Prkaca cAMP-dependent protein kinase catalytic subunit alpha, Rattus norvegicus

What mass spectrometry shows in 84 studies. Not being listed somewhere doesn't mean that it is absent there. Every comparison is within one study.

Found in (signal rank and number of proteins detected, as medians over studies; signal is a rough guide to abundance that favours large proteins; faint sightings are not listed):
  left ventricle  #400 of 5400 (1 study)
  right ventricle  #420 of 5300 (1 study)
  neurointermediate lobe of pituitary  #510 of 7400 (2 studies, 290 to 730)
  testis  #360 of 3100 (3 studies, 280 to 780)
  left atrium  #500 of 5600 (1 study)
  right atrium  #520 of 5700 (1 study)
  astrocytes  #450 of 3700 (1 study)
  INS-1 cells  #580 of 5000 (1 study)
  heart left ventricle  #490 of 3300 (4 studies, 360 to 1800)
  cardiomyocytes  #530 of 3500 (4 studies, 440 to 550)
  R28 cells  #600 of 4200 (1 study)
  heart ventricle  #440 of 2100 (1 study)
  ovary  #470 of 2400 (1 study)
  medial prefrontal cortex  #690 of 4500 (1 study)
  cerebellum molecular layer  #740 of 5100 (1 study)
  skeletal muscle  #530 of 2600 (2 studies, 370 to 690)
  cardiomyocyte-neuron co-culture  #530 of 2500 (1 study)
  heart  #520 of 2100 (11 studies, middle half 450 to 720)
  cerebellar white matter  #820 of 4900 (1 study)
  lung  #860 of 5100 (3 studies, 410 to 1200)
  spermatids  #830 of 4200 (1 study)
  frontal cortex  #980 of 5800 (2 studies, 780 to 1200)
  INS-1E cells  #1100 of 6300 (2 studies, 720 to 1400)
  brain  #750 of 3100 (6 studies, 210 to 2200)
  hippocampus  #890 of 4200 (10 studies, middle half 580 to 1000)
  cultured neuronal cells  #1100 of 6300 (1 study)
  retina  #380 of 690 (1 study)
  atrial cardiomyocytes  #970 of 4400 (1 study)
  cardiac fibroblasts  #780 of 2800 (1 study)
  spleen  #840 of 2600 (1 study)
  lateral septum  #1000 of 3800 (1 study)
  spermatocytes  #1200 of 4300 (1 study)
  C6 cells  #510 of 770 (1 study)
  kidney  #1500 of 5100 (5 studies, 1000 to 4700)
  cochlea  #970 of 2000 (1 study)
  medial amygdala  #1500 of 4500 (1 study)
  cerebral cortex  #1400 of 3900 (1 study)
  nucleus accumbens  #1700 of 5900 (2 studies, 1100 to 2300)
  Sertoli cells  #1500 of 4400 (1 study)
  liver  #1400 of 3600 (8 studies, middle half 1100 to 1700)
  neocortex  #1400 of 3300 (1 study)
  thymus  #1500 of 3800 (1 study)
  cortical neurons  #1700 of 4700 (1 study)
  INS-1 832/13 cells  #1500 of 3200 (1 study)
  primary hepatocytes  #1500 of 2200 (1 study)
  NR8383 cells  #2500 of 6000 (1 study)
  spinal cord  #2600 of 6200 (3 studies, 1600 to 2700)
  oligodendrocyte precursor cells  #2000 of 3400 (1 study)
  bone marrow mesenchymal stromal cells  #3500 of 7300 (1 study)
  PC12 cells  #2500 of 3700 (2 studies, 2400 to 2600)

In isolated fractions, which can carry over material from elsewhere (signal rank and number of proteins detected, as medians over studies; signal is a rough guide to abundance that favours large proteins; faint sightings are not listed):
  spermatids, manchette  #220 of 1700 (1 study)
  hippocampus, synaptoneurosomes  #480 of 3800 (1 study)
  frontal cortex, synaptosomes  #690 of 6700 (1 study)
  INS-1E cells, membranes  #930 of 9300 (1 study)
  INS-1E cells, nucleus  #1000 of 9300 (1 study)
  cultured neuronal cells, culture medium  #670 of 2900 (1 study)
  right ventricle, mitochondria  #620 of 2500 (1 study)
  INS-1E cells, cytoplasm  #1200 of 6800 (1 study)

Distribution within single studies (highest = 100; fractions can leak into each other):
  brain 100, testis 54, skeletal muscle 45, lung 36, down to liver 12
  skeletal muscle 100, testis 87, lung 75, kidney 42
  testis 100, brain 95, kidney 36, liver 29
  fractions of INS-1E cells: nucleus 100, membranes 67, cytoplasm 58, whole 46

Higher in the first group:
  membrane-enriched fraction of rat L6 myoblast cell line differentiated into myotubes | 1 day of differentiation vs undifferentiated myoblasts | 1.6x (n=3)
  membrane-enriched fraction of rat L6 myoblast cell line differentiated into myotubes | 3 days of differentiation vs undifferentiated myoblasts | 1.8x (n=3)
  membrane-enriched fraction of rat L6 myoblast cell line differentiated into myotubes | 7-day myotubes vs undifferentiated myoblasts | 2x (n=3)

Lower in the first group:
  neonatal rat ventricular myocytes in culture | Tbx18 transduction vs GFP transduction | 1.5x (n=5)

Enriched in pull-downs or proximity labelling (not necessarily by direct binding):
  anti-AKAP2 immunoprecipitations from primary rat cardiac fibroblasts | AKAP2 immunoprecipitation vs control IgG | quantified only in AKAP2 IP (n=3)

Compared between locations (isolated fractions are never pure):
  Rattus norvegicus brain | synaptic vesicle fraction vs synaptosome fraction | 3.4x lower (n=3)
  Rattus norvegicus | brain vs liver | 3x higher (n=3)
  Rattus norvegicus | cardiac fibroblasts vs cardiomyocytes | 2.5x lower (n=3)
  Rattus norvegicus INS-1E cells | nucleus vs total lysate | 2x higher (n=3)
  Rattus norvegicus | kidney vs lung | 2.7x lower (n=8, technical repeats)
  heart tissue of rats | left atrium vs left ventricle | 1.7x lower (n=3)
  Rattus norvegicus | liver vs brain | 8.8x lower (n=8, technical repeats)
  Rattus norvegicus | lung vs kidney | 1.7x higher (n=4)
  heart tissue of rats | right atrium vs right ventricle | 1.7x lower (n=3)
  Rattus norvegicus | leg muscle vs kidney | 2.6x higher (n=4)
  Rattus norvegicus | testis vs kidney | 2.1x higher (n=4)
  Rattus norvegicus | testis vs liver | 2.8x higher (n=3)